# Aspartate aminotransferase (5576532) in Aedes aegypti

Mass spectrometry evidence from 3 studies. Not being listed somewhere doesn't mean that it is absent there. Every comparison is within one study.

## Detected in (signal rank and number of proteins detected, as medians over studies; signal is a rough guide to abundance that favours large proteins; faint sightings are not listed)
- embryo (Aedes aegypti with Wolbachia pipientis); #56 of 1000 (1 study)
- Aag-2 cells (Aedes aegypti with Chikungunya virus); #120 of 1300 (1 study)
- testis (Aedes aegypti with Wolbachia pipientis); #210 of 2400 (1 study)
- Aag-2 cells; #170 of 1400 (1 study)
- larva; #160 of 860 (1 study)

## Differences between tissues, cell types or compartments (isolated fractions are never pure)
- early embryo vs testis [Aedes aegypti]: 2.4x higher (n=3)